Title: PC O-39:5

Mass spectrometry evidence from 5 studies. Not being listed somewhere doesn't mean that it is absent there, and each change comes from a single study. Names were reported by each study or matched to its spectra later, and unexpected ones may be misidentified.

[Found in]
- skeletal muscle (Danio rerio) [1 study]
- MIA PaCa-2 cells (Homo sapiens) [1 study]
- testis (Mus musculus) [1 study]
- lung (Mus musculus) [1 study]
- mPDAC1 cells (Mus musculus) [1 study]
- pancreatic cancer cells (Mus musculus) [1 study]

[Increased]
- testis of 8-10 week old male C57BL/6J mice; Fads2 knockout vs wild type: 2.9× (n=3)

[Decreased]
- mouse pancreatic ductal adenocarcinoma mPDAC1 cells cultured in TIFM supplemented with arginine (1.149 mM); alpha-eleostearic acid (50 uM, 24 h) vs vehicle, in TIFM plus arginine: 1.8× (n=3)
- KrasG12D; Trp53-null mouse pancreatic ductal adenocarcinoma cells (mPDAC1) cultured in RPMI-1640; lipid-depleted vs lipid-replete serum, in RPMI: 3× (n=3)
- KrasG12D; Trp53-null mouse pancreatic ductal adenocarcinoma cells (mPDAC1) cultured in TIFM; lipid-depleted vs lipid-replete serum, in TIFM: 2.6× (n=3)
- KrasG12D; Trp53-null mouse pancreatic ductal adenocarcinoma cells (mPDAC1) cultured in TIFM supplemented with 1.149 mM arginine; lipid-depleted vs lipid-replete serum, in TIFM + arginine: 2.4× (n=3)